Small molecules identified in stool of healthy human adults

Stool from healthy adults, collected as controls in a study of inflammatory bowel disease, was extracted with methanol. The extracts were analysed by untargeted reversed-phase liquid chromatography with tandem mass spectrometry in positive ion mode. Compounds were named by matching fragment spectra to public libraries, which captures only a small part of the fecal metabolome.

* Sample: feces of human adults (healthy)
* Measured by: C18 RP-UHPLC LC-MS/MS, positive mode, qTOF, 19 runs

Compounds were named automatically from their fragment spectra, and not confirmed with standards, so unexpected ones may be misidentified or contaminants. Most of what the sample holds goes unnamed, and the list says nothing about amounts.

* 12-Ketolithocholic acid — found in 2 of 19 runs
* Phenylalanine — found in 2 of 19 runs
* Tetrahydroharman-3-carboxylic acid — found in 2 of 19 runs
* Tryptophan — found in 2 of 19 runs
* Tyrosine — found in 2 of 19 runs

12-Ketolithocholic acid is a secondary bile acid that gut bacteria produce from primary bile acids in the colon. Tetrahydroharman-3-carboxylic acid is a beta-carboline that forms from tryptophan in foods and is commonly taken in with the diet. The aromatic amino acids phenylalanine, tyrosine and tryptophan were also matched, but each compound was identified in only a few runs.